== LOC476006 (Uncharacterized protein) in Canis lupus [A0A5F4DAC8] ==

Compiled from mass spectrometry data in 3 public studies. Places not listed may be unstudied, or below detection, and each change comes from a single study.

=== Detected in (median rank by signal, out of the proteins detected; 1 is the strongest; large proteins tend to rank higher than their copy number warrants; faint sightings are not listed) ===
* MDCK cells (Canis lupus familiaris with Influenza A virus) | no. 280 of 1300 (1 study)
* SI-6 cells (Canis lupus familiaris with Influenza A virus) | no. 300 of 1300 (1 study)
* mammary tumor | no. 610 of 2000 (1 study)

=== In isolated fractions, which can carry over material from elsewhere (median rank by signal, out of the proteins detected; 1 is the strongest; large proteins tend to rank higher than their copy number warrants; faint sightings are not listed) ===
* duodenum, mucus | no. 38 of 3300 (1 study)
* cecum, mucus | no. 36 of 2700 (1 study)
* proximal colon, mucus | no. 40 of 3200 (1 study)
* jejunum, mucus | no. 45 of 3500 (1 study)
* distal colon, mucus | no. 49 of 3600 (1 study)
* ileum, mucus | no. 64 of 3100 (1 study)